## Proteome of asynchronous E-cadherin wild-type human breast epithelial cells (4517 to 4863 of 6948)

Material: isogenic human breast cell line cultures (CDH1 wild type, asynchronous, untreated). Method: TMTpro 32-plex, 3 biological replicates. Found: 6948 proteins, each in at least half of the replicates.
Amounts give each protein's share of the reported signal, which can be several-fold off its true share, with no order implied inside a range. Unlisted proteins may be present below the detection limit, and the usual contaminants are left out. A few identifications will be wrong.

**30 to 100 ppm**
* ABCC2, ATP-binding cassette sub-family C member 2
* ABI1, Abl interactor 1
* ABL1, Tyrosine-protein kinase ABL1
* ABRAXAS1, BRCA1-A complex subunit Abraxas 1
* ACAD8, Isobutyryl-CoA dehydrogenase, mitochondrial
* ACP2, Lysosomal acid phosphatase
* ADA, Adenosine deaminase
* ADAP1, Arf-GAP with dual PH domain-containing protein 1
* ADO, 2-aminoethanethiol dioxygenase
* ALG11, GDP-Man:Man(3)GlcNAc(2)-PP-Dol alpha-1,2-mannosyltransferase
* ALKBH2, DNA oxidative demethylase ALKBH2
* AMOTL2, Angiomotin-like protein 2
* ANGEL2, Protein angel homolog 2
* ANKRD27, Ankyrin repeat domain-containing protein 27
* AP3B2, AP-3 complex subunit beta-2
* APC, Adenomatous polyposis coli protein
* APPL2, DCC-interacting protein 13-beta
* ARHGAP17, Rho GTPase-activating protein 17
* ARHGAP32, Rho GTPase-activating protein 32
* ARL6IP1, ADP-ribosylation factor-like protein 6-interacting protein 1
* ARL6IP5, PRA1 family protein 3
* ARV1, Protein ARV1
* ASPM, Abnormal spindle-like microcephaly-associated protein
* ATG2A, Autophagy-related protein 2 homolog A
* ATP13A3, Polyamine-transporting ATPase 13A3
* ATP6V1D, V-type proton ATPase subunit D
* AUH, Methylglutaconyl-CoA hydratase, mitochondrial
* BAK1, Bcl-2 homologous antagonist/killer
* BLTP3B, Bridge-like lipid transfer protein family member 3B
* BOLA1, BolA-like protein 1
* BRD7, Bromodomain-containing protein 7
* C11orf98, Uncharacterized protein C11orf98
* C19orf25, UPF0449 protein C19orf25
* C19orf47, Uncharacterized protein C19orf47
* C19orf53, Leydig cell tumor 10 kDa protein homolog
* C2CD2L, Phospholipid transfer protein C2CD2L
* CALCOCO2, Calcium-binding and coiled-coil domain-containing protein 2
* CAMK2G, Calcium/calmodulin-dependent protein kinase type II subunit gamma
* CARD6, Caspase recruitment domain-containing protein 6
* CAVIN3, Caveolae-associated protein 3
* CCDC134, Coiled-coil domain-containing protein 134
* CCDC88C, Protein Daple
* CCDC91, Coiled-coil domain-containing protein 91
* CCDC97, Coiled-coil domain-containing protein 97
* CCDC9B, Coiled-coil domain-containing protein 9B
* CCM2, Cerebral cavernous malformations 2 protein
* CCS, Copper chaperone for superoxide dismutase
* CD9, CD9 antigen
* CENPC, Centromere protein C
* CENPV, Centromere protein V
* CFAP36, Cilia- and flagella-associated protein 36
* CHCHD6, MICOS complex subunit MIC25
* CHLSN, Protein cholesin
* CHML, Rab proteins geranylgeranyltransferase component A 2
* CHMP2B, Charged multivesicular body protein 2b
* CLTA, Clathrin light chain A
* CLTB, Clathrin light chain B
* CNNM4, Metal transporter CNNM4
* CNOT7, CCR4-NOT transcription complex subunit 7
* COA3, Cytochrome c oxidase assembly factor 3 homolog, mitochondrial
* COA6, Cytochrome c oxidase assembly factor 6 homolog
* COMMD9, COMM domain-containing protein 9
* COQ8A, Atypical kinase COQ8A, mitochondrial
* CORO1A, Coronin-1A
* COX15, Heme A synthase COX15
* COX7A2L, Cytochrome c oxidase subunit 7A2-like, mitochondrial
* CPEB4, Cytoplasmic polyadenylation element-binding protein 4
* CST3, Cystatin-C
* CTSB, Cathepsin B
* CXXC1, CXXC-type zinc finger protein 1
* DENND4B, DENN domain-containing protein 4B
* DENND6A, Protein DENND6A
* DERL1, Derlin-1
* DGAT1, Diacylglycerol O-acyltransferase 1
* DHCR24, Delta(24)-sterol reductase
* DLG3, Disks large homolog 3
* DMXL2, DmX-like protein 2
* DNAAF10, Dynein axonemal assembly factor 10
* DPP7, Dipeptidyl peptidase 2
* DUSP3, Dual specificity protein phosphatase 3
* DUSP6, Dual specificity protein phosphatase 6
* DYNC2LI1, Cytoplasmic dynein 2 light intermediate chain 1
* EBAG9, Receptor-binding cancer antigen expressed on SiSo cells
* EFR3A, Protein EFR3 homolog A
* EI24, Etoposide-induced protein 2.4 homolog
* EIF2B2, Translation initiation factor eIF2B subunit beta
* EIF4EBP2, Eukaryotic translation initiation factor 4E-binding protein 2
* ELP2, Elongator complex protein 2
* EML3, Echinoderm microtubule-associated protein-like 3
* ENTPD6, Ectonucleoside triphosphate diphosphohydrolase 6
* EPN2, Epsin-2
* EXOG, Nuclease EXOG, mitochondrial
* EXPH5, Exophilin-5
* FADD, FAS-associated death domain protein
* FAM136A, Protein FAM136A
* FAM210A, Protein FAM210A
* FAM219A, Protein FAM219A
* FHIP1B, FHF complex subunit HOOK-interacting protein 1B
* FHL3, Four and a half LIM domains protein 3
* FITM2, Acyl-coenzyme A diphosphatase FITM2
* FKBP1A, Peptidyl-prolyl cis-trans isomerase FKBP1A
* FLRT3, Leucine-rich repeat transmembrane protein FLRT3
* FNBP1, Formin-binding protein 1
* FOCAD, Focadhesin
* FOXO3, Forkhead box protein O3
* FOXP4, Forkhead box protein P4
* GALNT6, Polypeptide N-acetylgalactosaminyltransferase 6
* GATD1, Glutamine amidotransferase-like class 1 domain-containing protein 1
* GBA1, Lysosomal acid glucosylceramidase
* GCC1, GRIP and coiled-coil domain-containing protein 1
* GGA3, ADP-ribosylation factor-binding protein GGA3
* GMFB, Glia maturation factor beta
* GNA13, Guanine nucleotide-binding protein subunit alpha-13
* GNE, Bifunctional UDP-N-acetylglucosamine 2-epimerase/N-acetylmannosamine kinase
* GON4L, GON-4-like protein
* GOSR2, Golgi SNAP receptor complex member 2
* GPSM2, G-protein-signaling modulator 2
* GPX8, Probable glutathione peroxidase 8
* H1-3, Histone H1.3
* H2AX, Histone H2AX
* H2BC11, Histone H2B type 1-J
* HAUS7, HAUS augmin-like complex subunit 7
* HDAC4, Histone deacetylase 4
* HEBP1, Heme-binding protein 1
* HECTD4, Probable E3 ubiquitin-protein ligase HECTD4
* HINT3, Adenosine 5'-monophosphoramidase HINT3
* HLCS, Biotin--protein ligase
* HOOK2, Protein Hook homolog 2
* HPS3, BLOC-2 complex member HPS3
* HS2ST1, Heparan sulfate 2-O-sulfotransferase 1
* HSD17B7, 3-keto-steroid reductase/17-beta-hydroxysteroid dehydrogenase 7
* ICE2, Little elongation complex subunit 2
* IFT172, Intraflagellar transport protein 172 homolog
* IPO13, Importin-13
* IPPK, Inositol-pentakisphosphate 2-kinase
* IRAK4, Interleukin-1 receptor-associated kinase 4
* IRF2, Interferon regulatory factor 2
* IRS2, Insulin receptor substrate 2
* ITM2B, Integral membrane protein 2B
* ITPKB, Inositol-trisphosphate 3-kinase B
* ITPR1, Inositol 1,4,5-trisphosphate-gated calcium channel ITPR1
* ITPRIP, Inositol 1,4,5-trisphosphate receptor-interacting protein
* JUN, Transcription factor Jun
* JUNB, Transcription factor JunB
* KANSL3, KAT8 regulatory NSL complex subunit 3
* KATNAL1, Katanin p60 ATPase-containing subunit A-like 1
* KDM4A, Lysine-specific demethylase 4A
* LACTB2, Endoribonuclease LACTB2
* LATS1, Serine/threonine-protein kinase LATS1
* LDLRAP1, Low density lipoprotein receptor adapter protein 1
* LENG8, Leukocyte receptor cluster member 8
* MAML1, Mastermind-like protein 1
* MAN2B1, Lysosomal alpha-mannosidase
* MAP3K7, Mitogen-activated protein kinase kinase kinase 7
* MAPK3, Mitogen-activated protein kinase 3
* MAPK7, Mitogen-activated protein kinase 7
* MAPK9, Mitogen-activated protein kinase 9
* MB21D2, Nucleotidyltransferase MB21D2
* MBD1, Methyl-CpG-binding domain protein 1
* MED29, Mediator of RNA polymerase II transcription subunit 29
* MELK, Maternal embryonic leucine zipper kinase
* METTL1, tRNA (guanine-N(7)-)-methyltransferase
* METTL26, Methyltransferase-like 26
* MFF, Mitochondrial fission factor
* MLYCD, Malonyl-CoA decarboxylase, mitochondrial
* MMTAG2, Multiple myeloma tumor-associated protein 2
* MOSPD2, Motile sperm domain-containing protein 2
* MPDZ, Multiple PDZ domain protein
* MROH1, Maestro heat-like repeat-containing protein family member 1
* MRPL16, Large ribosomal subunit protein uL16m
* MRPL18, Large ribosomal subunit protein uL18m
* MRPL20, Large ribosomal subunit protein bL20m
* MRPL32, Large ribosomal subunit protein bL32m
* MRPS15, Small ribosomal subunit protein uS15m
* MRPS16, Small ribosomal subunit protein bS16m
* MT-ND1, NADH-ubiquinone oxidoreductase chain 1
* MT-ND5, NADH-ubiquinone oxidoreductase chain 5
* MT1A, Metallothionein-1A
* MTHFS, 5-formyltetrahydrofolate cyclo-ligase
* MTIF3, Translation initiation factor IF-3, mitochondrial
* MTX2, Metaxin-2
* MYO10, Unconventional myosin-X
* NADK, NAD kinase
* NARS2, Asparaginyl-tRNA synthetase
* NCOA2, Nuclear receptor coactivator 2
* NCOA4, Nuclear receptor coactivator 4
* NCSTN, Nicastrin
* NDEL1, Nuclear distribution protein nudE-like 1
* NDUFB1, NADH dehydrogenase [ubiquinone] 1 beta subcomplex subunit 1
* NDUFB5, NADH dehydrogenase [ubiquinone] 1 beta subcomplex subunit 5, mitochondrial
* NECAP1, Adaptin ear-binding coat-associated protein 1
* NFIA, Nuclear factor 1 A-type
* NFU1, NFU1 iron-sulfur cluster scaffold homolog, mitochondrial
* NOL3, Nucleolar protein 3
* NSD1, Histone-lysine N-methyltransferase, H3 lysine-36 specific
* NSUN6, tRNA (cytosine(72)-C(5))-methyltransferase NSUN6
* NUDT16, U8 snoRNA-decapping enzyme
* OBI1, ORC ubiquitin ligase 1
* OPLAH, 5-oxoprolinase
* OSBPL1A, Oxysterol-binding protein-related protein 1
* OSBPL6, Oxysterol-binding protein-related protein 6
* OSGEP, tRNA N6-adenosine threonylcarbamoyltransferase
* OTUD6B, Deubiquitinase OTUD6B
* P4HTM, Transmembrane prolyl 4-hydroxylase
* PANX1, Pannexin-1
* PARP10, Protein mono-ADP-ribosyltransferase PARP10
* PCBD1, Pterin-4-alpha-carbinolamine dehydratase
* PDK1, [Pyruvate dehydrogenase (acetyl-transferring)] kinase isozyme 1, mitochondrial
* PDZD8, PDZ domain-containing protein 8
* PIGA, Phosphatidylinositol N-acetylglucosaminyltransferase subunit A
* PKP4, Plakophilin-4
* PLEKHA2, Pleckstrin homology domain-containing family A member 2
* PNKP, Bifunctional polynucleotide phosphatase/kinase
* PNPO, Pyridoxine-5'-phosphate oxidase
* PODXL, Podocalyxin
* POLR2L, DNA-directed RNA polymerases I, II, and III subunit RPABC5
* POMP, Proteasome maturation protein
* PPCS, Phosphopantothenate--cysteine ligase
* PPP1CA, Serine/threonine-protein phosphatase PP1-alpha catalytic subunit
* PPP1CB, Serine/threonine-protein phosphatase PP1-beta catalytic subunit
* PPP3CC, Serine/threonine-protein phosphatase 2B catalytic subunit gamma isoform
* PRKCA, Protein kinase C alpha type
* PRKCZ, Protein kinase C zeta type
* PRMT7, Protein arginine N-methyltransferase 7
* PSPH, Phosphoserine phosphatase
* PTBP2, Polypyrimidine tract-binding protein 2
* PTRH1, Peptidyl-tRNA hydrolase
* PUM2, Pumilio homolog 2
* QSOX2, Sulfhydryl oxidase 2
* R3HCC1L, Coiled-coil domain-containing protein R3HCC1L
* RAB27A, Ras-related protein Rab-27A
* RAB38, Ras-related protein Rab-38
* RAB3IP, Rab-3A-interacting protein
* RAB8A, Ras-related protein Rab-8A
* RAD51AP1, RAD51-associated protein 1
* RAF1, RAF proto-oncogene serine/threonine-protein kinase
* RANGRF, Ran guanine nucleotide release factor
* RASAL2, Ras GTPase-activating protein nGAP
* RBFA, Putative ribosome-binding factor A, mitochondrial
* RBM12B, RNA-binding protein 12B
* RC3H1, Roquin-1
* RGS3, Regulator of G-protein signaling 3
* RLIM, E3 ubiquitin-protein ligase RLIM
* RMI1, RecQ-mediated genome instability protein 1
* RNASEL, 2-5A-dependent ribonuclease
* RPL27, Large ribosomal subunit protein eL27
* RPS6KC1, Ribosomal protein S6 kinase delta-1
* RTEL1, Regulator of telomere elongation helicase 1
* RUNX1, Runt-related transcription factor 1
* SAMD1, Sterile alpha motif domain-containing protein 1
* SBF2, Myotubularin-related protein 13
* SC5D, Lathosterol oxidase
* SCAPER, S phase cyclin A-associated protein in the endoplasmic reticulum
* SCEL, Sciellin
* SDC1, Syndecan-1
* SECISBP2L, Selenocysteine insertion sequence-binding protein 2-like
* SETX, Probable helicase senataxin
* SFXN2, Sideroflexin-2
* SH3GLB1, Endophilin-B1
* SHFL, Shiftless antiviral inhibitor of ribosomal frameshifting protein
* SHROOM1, Protein Shroom1
* SIRPA, Tyrosine-protein phosphatase non-receptor type substrate 1
* SIX4, Homeobox protein SIX4
* SKP2, S-phase kinase-associated protein 2
* SLC16A1, Monocarboxylate transporter 1
* SLC16A2, Monocarboxylate transporter 8
* SLC19A1, Reduced folate transporter
* SLC20A1, Sodium-dependent phosphate transporter 1
* SLC30A7, Zinc transporter 7
* SLC5A6, Sodium-dependent multivitamin transporter
* SLC9A1, Sodium/hydrogen exchanger 1
* SMAD4, Mothers against decapentaplegic homolog 4
* SMG9, Nonsense-mediated mRNA decay factor SMG9
* SNRPC, U1 small nuclear ribonucleoprotein C
* SNRPGP15, Putative small nuclear ribonucleoprotein G-like protein 15
* SNX7, Sorting nexin-7
* SP110, Sp110 nuclear body protein
* SPPL2A, Signal peptide peptidase-like 2A
* SREBF2, Sterol regulatory element-binding protein 2
* SRI, Sorcin
* SRSF3, Serine/arginine-rich splicing factor 3
* SRSF5, Serine/arginine-rich splicing factor 5
* SSH2, Protein phosphatase Slingshot homolog 2
* SSNA1, Microtubule nucleation factor SSNA1
* STARD3, StAR-related lipid transfer protein 3
* STIM2, Stromal interaction molecule 2
* SURF1, Surfeit locus protein 1
* SYK, Tyrosine-protein kinase SYK
* SYTL1, Synaptotagmin-like protein 1
* TAF6L, TAF6-like RNA polymerase II p300/CBP-associated factor-associated factor 65 kDa subunit 6L
* TBC1D8, TBC1 domain family member 8
* TCEAL4, Transcription elongation factor A protein-like 4
* TFAP4, Transcription factor AP-4
* TFCP2, Alpha-globin transcription factor CP2
* TFCP2L1, Transcription factor CP2-like protein 1
* THAP12, 52 kDa repressor of the inhibitor of the protein kinase
* THAP4, Peroxynitrite isomerase THAP4
* THYN1, Thymocyte nuclear protein 1
* TIA1, Cytotoxic granule associated RNA binding protein TIA1
* TLE3, Transducin-like enhancer protein 3
* TLN2, Talin-2
* TMCO1, Calcium load-activated calcium channel
* TMED7, Transmembrane emp24 domain-containing protein 7
* TMEM237, Transmembrane protein 237
* TMEM30A, Cell cycle control protein 50A
* TMUB1, Transmembrane and ubiquitin-like domain-containing protein 1
* TNFRSF10B, Tumor necrosis factor receptor superfamily member 10B
* TNRC6A, Trinucleotide repeat-containing gene 6A protein
* TRAPPC2L, Trafficking protein particle complex subunit 2-like protein
* TRAPPC4, Trafficking protein particle complex subunit 4
* TRIM14, Tripartite motif-containing protein 14
* TRIM27, Zinc finger protein RFP
* TRMT13, tRNA:m(4)X modification enzyme TRM13 homolog
* TRMU, Mitochondrial tRNA-specific 2-thiouridylase 1
* TRPM7, Transient receptor potential cation channel subfamily M member 7
* TSC22D4, TSC22 domain family protein 4
* TSEN34, tRNA-splicing endonuclease subunit Sen34
* TST, Thiosulfate sulfurtransferase
* TTC21B, Tetratricopeptide repeat protein 21B
* TTF1, Transcription termination factor 1
* TTN, Titin
* TTPAL, Alpha-tocopherol transfer protein-like
* TUBB4A, Tubulin beta-4A chain
* TUBGCP6, Gamma-tubulin complex component 6
* TUFT1, Tuftelin
* TYK2, Non-receptor tyrosine-protein kinase TYK2
* UBE2Z, Ubiquitin-conjugating enzyme E2 Z
* UBL4A, Ubiquitin-like protein 4A
* UBP1, Upstream-binding protein 1
* UBXN8, UBX domain-containing protein 8
* VAMP2, Vesicle-associated membrane protein 2
* VEZT, Vezatin
* VPS26B, Vacuolar protein sorting-associated protein 26B
* VPS45, Vacuolar protein sorting-associated protein 45
* VTI1B, Vesicle transport through interaction with t-SNAREs homolog 1B
* WARS2, Tryptophan--tRNA ligase, mitochondrial
* WBP4, WW domain-binding protein 4
* WRNIP1, ATPase WRNIP1
* ZBTB2, Zinc finger and BTB domain-containing protein 2
* ZC3H13, Zinc finger CCCH domain-containing protein 13
* ZDHHC20, Palmitoyltransferase ZDHHC20
* ZFYVE1, Zinc finger FYVE domain-containing protein 1
* ZFYVE26, Zinc finger FYVE domain-containing protein 26
* ZKSCAN1, Zinc finger protein with KRAB and SCAN domains 1
* ZMYND11, Zinc finger MYND domain-containing protein 11
* ZNF143, Zinc finger protein 143
* ZNF451, E3 SUMO-protein ligase ZNF451